Triticum aestivum LOC123132344 – T-complex protein 1 subunit eta

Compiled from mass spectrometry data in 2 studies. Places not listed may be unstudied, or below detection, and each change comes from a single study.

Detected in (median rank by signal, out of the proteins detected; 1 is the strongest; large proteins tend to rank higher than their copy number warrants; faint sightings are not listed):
* root [no. 270 of 6100 (1 study)]
* leaf [no. 240 of 4100 (1 study)]

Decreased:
* drought (20% PEG-6000, 8 days) vs control, in leaves of hydroponically grown wheat seedlings (cultivar Leningradskaya 6): 1.5x (n=3)